**TSPAN8 Tetraspanin in Canis lupus**

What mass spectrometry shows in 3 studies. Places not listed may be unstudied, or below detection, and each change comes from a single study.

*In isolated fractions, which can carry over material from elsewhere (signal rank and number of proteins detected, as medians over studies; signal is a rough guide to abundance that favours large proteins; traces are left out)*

- distal colon, mucus: no. 170 of 3600 (1 study)
- jejunum, mucus: no. 190 of 3500 (1 study)
- proximal colon, mucus: no. 220 of 3200 (1 study)
- cecum, mucus: no. 210 of 2700 (1 study)
- duodenum, mucus: no. 270 of 3300 (1 study)
- MDCK cells, extracellular vesicles: no. 140 of 780 (1 study)
- ileum, mucus: no. 300 of 3100 (1 study)

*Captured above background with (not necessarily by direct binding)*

- Pals1-APEX2-EGFP with H2O2 (0 min) vs no-peroxide control — streptavidin pull-downs of APEX2 proximity-labelled proteins from MDCK-II cells — quantified only in Pals1 0 min (n=3)